# B0310.1 Uncharacterized protein B0310.1, Caenorhabditis elegans

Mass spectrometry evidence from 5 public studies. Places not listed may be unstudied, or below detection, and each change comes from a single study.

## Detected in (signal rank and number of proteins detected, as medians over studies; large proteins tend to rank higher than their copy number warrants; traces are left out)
whole body  no. 2900 of 5300 (2 studies)
young adult  no. 3400 of 5400 (1 study)
whole organism  no. 3600 of 5300 (1 study)

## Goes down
L3 larvae (exiting dauer) vs dauer larvae — whole daf-2(e1370) mutant Caenorhabditis elegans larvae — quantified only in dauer (n=3)